**Mus musculus Tmem160 Transmembrane protein 160 [Q9D938]**

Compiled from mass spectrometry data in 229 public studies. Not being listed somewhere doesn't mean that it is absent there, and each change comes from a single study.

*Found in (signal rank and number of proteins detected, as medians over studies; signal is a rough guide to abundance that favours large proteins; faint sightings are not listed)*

- hepatoma cells; rank 960 of 8600 (1 study)
- left ventricle; rank 970 of 4700 (4 studies, 830 to 1100)
- right ventricle; rank 1000 of 4600 (3 studies, 940 to 1000)
- quadriceps muscle; rank 1100 of 4000 (1 study)
- kidney tubules; rank 1300 of 6100 (2 studies, 1300 to 1400)
- small intestine epithelium; rank 1300 of 4900 (1 study)
- bone marrow inflammatory monocytes; rank 1500 of 6700 (1 study)
- kidney glomerulus; rank 1900 of 8800 (1 study)
- heart; rank 1500 of 5200 (10 studies, middle half 1100 to 2000)
- hematopoietic progenitor cells; rank 1700 of 6600 (1 study)
- liver-recruited macrophages; rank 1400 of 4600 (1 study)
- glomerulus; rank 1800 of 7200 (2 studies, 1200 to 2500)
- gonadal white adipocytes; rank 1900 of 7600 (1 study)
- γδT17 cells; rank 1800 of 6100 (1 study)
- cultured microglia; rank 1900 of 7000 (1 study)
- MEF cells; rank 1700 of 5100 (1 study)
- jejunum; rank 2000 of 7600 (2 studies, 960 to 3100)
- adipose tissue; rank 2000 of 6500 (1 study)
- splenic red pulp macrophages; rank 2100 of 6400 (1 study)
- pancreas; rank 2200 of 7400 (2 studies, 2100 to 2400)
- small intestine; rank 2300 of 6900 (1 study)
- lens fiber cells; rank 1400 of 2400 (1 study)
- dorsal root ganglion; rank 2700 of 8800 (2 studies, 2400 to 3100)
- bone marrow-derived macrophages; rank 2300 of 6300 (4 studies, 1400 to 2700)
- cortical neurons; rank 2400 of 6500 (2 studies, 2000 to 2800)
- glomeruli; rank 3000 of 9700 (1 study)
- intestinal epithelial cells; rank 2700 of 7300 (1 study)
- brown adipose tissue; rank 2500 of 6000 (5 studies, 2200 to 3500)
- brain endothelial cells; rank 2400 of 5800 (2 studies, 1900 to 3000)
- BMA3.1A7 cells; rank 2400 of 5500 (1 study)
- hippocampus; rank 2600 of 6600 (11 studies, middle half 2400 to 3200)
- peritoneal macrophages; rank 2700 of 6800 (1 study)
- pancreatic islets; rank 3000 of 8400 (3 studies, 2700 to 3600)
- left atrium; rank 2400 of 5300 (2 studies, 1200 to 3600)
- Neuro-2a cells; rank 2800 of 7200 (2 studies, 1800 to 3900)
- IMG microglial cells; rank 2900 of 7700 (2 studies, 2400 to 3500)
- CD8+ T cells; rank 2800 of 6800 (6 studies, 1600 to 4500)
- spleen; rank 3000 of 8100 (7 studies, 2200 to 4700)
- embryonic fibroblasts; rank 2800 of 6800 (10 studies, middle half 2600 to 3400)
- Paneth cells (Mus musculus with Salmonella enterica); rank 2300 of 4600 (1 study)
- J774A.1 cells; rank 2600 of 5900 (1 study)
- spinal cord macrophages; rank 3100 of 8400 (1 study)
- cortex; rank 2800 of 6700 (1 study)
- immortalized bone marrow-derived macrophages; rank 2700 of 6300 (1 study)
- hepatocytes; rank 2200 of 3900 (3 studies, 940 to 2200)
- BV-2 cells; rank 2800 of 6200 (3 studies, 2500 to 3200)
- retina; rank 3000 of 7300 (3 studies, 1300 to 3600)
- cerebral cortex; rank 3000 of 7100 (4 studies, 2100 to 5800)
- aorta; rank 2400 of 4600 (2 studies, 2300 to 2500)
- kidney; rank 2900 of 6600 (12 studies, middle half 1900 to 3500)
- natural killer cells; rank 2400 of 4600 (2 studies, 2000 to 2800)
- brain; rank 2800 of 6300 (12 studies, middle half 2600 to 3500)
- lung tumor; rank 2700 of 5500 (1 study)
- liver; rank 2700 of 5700 (34 studies, middle half 2000 to 3400)
- thymus; rank 3200 of 7900 (2 studies, 2200 to 4200)
- cardiomyocytes; rank 2800 of 5800 (2 studies, 1400 to 4200)
- cancer-associated fibroblasts; rank 2700 of 5500 (1 study)
- naive CD8+ T cells; rank 2600 of 4700 (2 studies, 2400 to 2700)
- CGR8 cells; rank 2900 of 6000 (1 study)
- blood myeloid cells; rank 2900 of 6000 (1 study)
- primary hepatocytes; rank 2700 of 4900 (2 studies, 2500 to 2900)
- Paneth cells; rank 2600 of 4600 (1 study)
- lung; rank 3700 of 8800 (4 studies, 2600 to 5700)
- Th2 cells; rank 3300 of 7100 (1 study)
- embryonic stem cells; rank 3000 of 5900 (6 studies, 1700 to 4300)
- CD4+ T cells; rank 3400 of 7400 (3 studies, 2600 to 3700)
- cerebellum; rank 3300 of 6900 (3 studies, 2000 to 3900)
- bone marrow; rank 3500 of 7600 (2 studies, 2900 to 4200)
- skeletal muscle; rank 3300 of 6600 (2 studies, 2900 to 3800)
- microglia; rank 3300 of 6500 (6 studies, 1300 to 4100)
- cardiac outflow tract; rank 3300 of 6200 (1 study)
- sciatic nerve; rank 3500 of 7000 (3 studies, 3400 to 4200)
- thoracic aorta; rank 3800 of 7900 (1 study)
- visceral adipose tissue; rank 3900 of 8700 (1 study)
- calvaria; rank 2900 of 4600 (1 study)
- naive CD4+ T cells; rank 2600 of 3800 (1 study)
- cytotoxic T cells; rank 3400 of 6400 (4 studies, 3000 to 4000)
- subcutaneous adipose tissue; rank 4000 of 8700 (1 study)
- colon; rank 4100 of 8800 (3 studies, 2300 to 4700)
- RAW264.7 cells; rank 3500 of 6200 (1 study)
- prefrontal cortex; rank 3600 of 6400 (1 study)
- activated B cells; rank 4000 of 7800 (2 studies, 3400 to 4500)
- activated CD4+ T cells; rank 3100 of 4800 (1 study)
- hypothalamus; rank 3700 of 6700 (4 studies, 2400 to 4000)
- hippocampal neurons; rank 3900 of 7300 (2 studies, 3800 to 3900)
- hippocampal graft (Homo sapiens with Mus musculus); rank 4000 of 7600 (1 study)
- femur; rank 3600 of 6200 (1 study)
- forebrain excitatory neurons; rank 3200 of 4700 (1 study)
- intestine; rank 4100 of 7800 (2 studies, 3600 to 4700)
- heart left ventricle; rank 3300 of 5000 (1 study)
- lymph node T cells; rank 3900 of 7000 (1 study)
- epididymal white adipose tissue; rank 3900 of 6700 (2 studies, 3800 to 4000)
- stomach; rank 4200 of 7700 (3 studies, 2600 to 4900)
- forearm bone; rank 3900 of 6400 (1 study)
- pancreatic cancer cells; rank 4100 of 7100 (1 study)
- colon epithelial cells; rank 3700 of 5800 (2 studies, 2700 to 4700)
- AML cells; rank 3700 of 5600 (1 study)
- pelvis; rank 3900 of 6100 (1 study)
- NIH-3T3 cells; rank 4200 of 6800 (1 study)
- B cells; rank 3900 of 6000 (1 study)
- T cells; rank 4000 of 6100 (1 study)
- tenocytes; rank 4000 of 6200 (1 study)
- primary myoblasts; rank 4000 of 6000 (1 study)
- colon epithelium (Mus musculus with Citrobacter rodentium); rank 4200 of 6300 (1 study)
- C2C12 cells; rank 4500 of 7200 (1 study)
- mast cells; rank 4400 of 6600 (1 study)
- primary neurons; rank 5300 of 9200 (1 study)
- ovary; rank 5000 of 7900 (1 study)
- Hepa 1-6 cells; rank 5100 of 7800 (1 study)

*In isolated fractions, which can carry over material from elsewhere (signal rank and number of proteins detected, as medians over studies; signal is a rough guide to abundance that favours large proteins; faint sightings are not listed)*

- hippocampus, synaptosomes; rank 1100 of 5000 (1 study)
- bone marrow, membranes; rank 1800 of 8500 (1 study)
- small intestinal epithelial cells, membranes; rank 1800 of 6400 (1 study)

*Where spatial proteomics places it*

- mitochondrion; liver, E14TG2a cells

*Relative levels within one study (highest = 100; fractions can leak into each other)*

- cultured microglia 100, BV-2 cells 54, microglia 40
- dorsal spinal cord 100, dorsal root ganglion 59, sciatic nerve 32, paw skin 22
- fractions of 4T1 cells: motile vesicles 100, blebbisomes 94, 2800 g pellet 15, large extracellular vesicles 3, down to small extracellular vesicles 1

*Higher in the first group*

- activated vs naive, in primary B cells from mouse lymph nodes: 1.7× (n=3)
- 4 weeks vs 1 week of age, in brain of C57BL/6J mice: 2.1× (n=9)
- CYLD-deficient vs wild-type, day 3 of reprogramming, in mouse embryonic fibroblasts and early iPSC colonies during reprogramming with Yamanaka factors: 2.4× (n=3)
- CYLD-deficient vs wild-type, day 4 of reprogramming, in mouse embryonic fibroblasts and early iPSC colonies during reprogramming with Yamanaka factors: 1.5× (n=3)
- COX10 knockout vs wild type, in gastrocnemius muscle of adult male mice: 4.1× (n=3)
- Polrmt knockout vs control, in Percoll-purified mitochondria from hearts of mice: 2.4× (n=9)
- Tfam knockout vs control, in Percoll-purified mitochondria from hearts of mice: 1.9× (n=2)
- Mterf4 knockout vs control, in Percoll-purified mitochondria from hearts of mice: 2.4× (n=4)
- differentiated enterocyte-like state (Wnt inhibition with IWP-2) vs crypt-like state (Wnt stimulation with CHIR99021), in mini-gut organoids grown from mouse Lgr5+ intestinal stem cells in Matrigel: 1.5× (n=3)
- 4 weeks vs 1 week of age, in kidney of C57BL/6J mice: 2.6× (n=10)
- IMT vs vehicle, both on a high-fat diet, in liver tissue of adult male C57BL/6N mice on a high-fat diet: 2.2× (n=3)
- IMT vs vehicle, both on a high-fat diet, in ultrapure mitochondria isolated from liver of adult male C57BL/6N mice on a high-fat diet: 1.9× (n=3)
- 4 weeks vs 1 week of age, in liver of C57BL/6J mice: 2.2× (n=10)
- hepatocyte Tsc1 knockout vs wild type, in livers of adult female mice after 24 h fasting: 1.4× (n=4)
- hepatocyte Tsc1 knockout with RagA GTP vs wild type, in livers of adult female mice after 24 h fasting: 2× (n=4)
- liver-specific Lonp1 knockout vs wild type, in liver of mice: 2.4× (n=3)
- IgE and IL-33 vs untreated, in cultured primary mouse mast cells: 1.7× (n=4)
- IL-4 and IL-33 vs untreated, in cultured primary mouse mast cells: 2× (n=4)
- IgE, IL-4 and IL-33 vs untreated, in cultured primary mouse mast cells: 2.9× (n=4)
- osmotic stress (sucrose 450 mosm/L, 24 h) vs control medium, both Bpgm knockdown, in mouse embryonic fibroblast (MEF) cells: 1.5× (n=5)
- siRNA knockdown vs negative control siRNA, in cultured NG2-positive pericytes from mouse skin: 1.6× (n=3)
- 24 h 2D culture of primary hepatocytes vs whole liver, in primary hepatocytes isolated from liver of adult male C57BL/6NTac mice and 2D-cultured vs liver of adult male C57BL/6NTac mice: quantified only in Cultured 24 h (n=8)

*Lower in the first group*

- TLR9 ligand added vs none, in wild-type B cells stimulated with anti-IgM and anti-CD40, in splenic CD23+ B cells from mice, purified and stimulated in vitro: 1.4× (n=4)
- TLR9 ligand added vs none, in Rock1 knockout B cells stimulated with anti-IgM and anti-CD40, in splenic CD23+ B cells from mice, purified and stimulated in vitro: 1.3× (n=4)
- CD3/CD28 stimulation for 48 h vs not stimulated, Foxk1 knockout, in CD8+ T cells from wild-type mice: 1.6× (n=4)
- Usp30 knockout vs wild type, IL-2 maintained, in in vitro activated cytotoxic T lymphocytes from mouse, maintained in IL-2: 6.1× (n=4)
- Usp30 knockout vs wild type, both restimulated with anti-CD3 for 4.5 h, in in vitro activated cytotoxic T lymphocytes from mouse, maintained in IL-2: 4.7× (n=4)
- Usp30 knockout vs wild type, both restimulated with anti-CD3 for 4.5 h plus cycloheximide, in in vitro activated cytotoxic T lymphocytes from mouse, maintained in IL-2: 7× (n=4)
- serum/LIF steady state vs 2iL ground state, in mouse E14Tg2a embryonic stem cells: quantified only in 2iL ground state (n=3)
- 2iL to serum/LIF for 7 days vs 2iL, in mouse E14Tg2a embryonic stem cells: quantified only in 2iL ground state (n=3)
- muscle-specific Taz knockout vs wild type, both on high-fat control diet, in gastrocnemius muscle of adult male mice: 1.6× (n=5)
- muscle-specific Taz knockout vs wild type, both on high-fat diet with fish oil, in gastrocnemius muscle of adult male mice: 1.6× (n=4)
- high-fat diet vs chow diet, both vehicle-treated, in liver tissue of adult male C57BL/6N mice on a high-fat diet vs liver tissue of adult male C57BL/6N mice on a chow diet: 1.6× (n=3)

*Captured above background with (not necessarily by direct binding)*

- astrocyte TurboID endfoot pull-down vs tdTomato control pull-down, both PBS-injected, in streptavidin pull-downs of biotinylated proteins from isolated cortical blood vessels of adult mice with astrocyte-specific AAV expression: quantified only in TurboID PBS (n=3)
- astrocyte TurboID endfoot pull-down vs tdTomato control pull-down, both LPS-injected, in streptavidin pull-downs of biotinylated proteins from isolated cortical blood vessels of adult mice with astrocyte-specific AAV expression: quantified only in TurboID LPS (n=3)
- TRF2 ChIP vs IgG ChIP, in ChIP pull-downs of crosslinked chromatin from mouse liver: quantified only in TRF2 ChIP (n=4)

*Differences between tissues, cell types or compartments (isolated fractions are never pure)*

- MoVes vs small EVs, in extracellular vesicles from mouse 4T1 breast cancer cells: 91× higher (n=3)
- MoVes vs large EVs, in extracellular vesicles from mouse 4T1 breast cancer cells: 25× higher (n=3)
- dorsal spinal cord vs dorsal root ganglia, in Mus musculus: 1.7× higher (n=6)
- lung vs liver, ZT7, in Mus musculus nuclear extract: 1.9× higher (n=3)
- pDC vs cDC2, in Mus musculus: 1.5× higher (n=4)
- exosomes vs parental cell lysate, in Mus musculus T-cell blasts: 2.9× higher (n=3)
- TIS vs parental cell lysate, in Mus musculus T-cell blasts: 3× higher (n=3)

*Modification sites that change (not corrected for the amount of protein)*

- S48 phosphorylation (Q9D938): chronic insulin vs untreated, both insulin-stimulated, in mouse 3T3-L1 adipocytes differentiated in culture: 1.6× lower (n=4)
- S48 phosphorylation (Q9D938): dexamethasone vs untreated, both unstimulated, in mouse 3T3-L1 adipocytes differentiated in culture: 1.8× lower (n=4)
- S48 phosphorylation (Q9D938): TNF vs untreated, both unstimulated, in mouse 3T3-L1 adipocytes differentiated in culture: 1.9× lower (n=4)
- S48 phosphorylation (Q9D938): long-acting glucagon analogue vs vehicle, chow diet, in liver of mice: 11× higher (n=4)